# HIST1H4J – Histone H4, Homo sapiens

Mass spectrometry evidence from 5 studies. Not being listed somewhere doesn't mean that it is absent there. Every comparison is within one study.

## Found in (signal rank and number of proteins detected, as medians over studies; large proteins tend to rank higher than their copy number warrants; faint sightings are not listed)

T2 cells; no. 1400 of 4700 (1 study)

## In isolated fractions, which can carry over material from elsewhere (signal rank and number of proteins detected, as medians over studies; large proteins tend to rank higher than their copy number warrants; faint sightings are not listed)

RPE-1 cells, cell-derived extracellular matrix; no. 7 of 1200 (1 study)
Man-13 embryonic stem cells, culture medium; no. 110 of 2300 (1 study)
monocyte-derived macrophages, cell surface; no. 120 of 890 (1 study)
HCC4018 cells, culture medium; no. 220 of 1500 (1 study)
NCI-H2081 cells, culture medium; no. 260 of 1400 (1 study)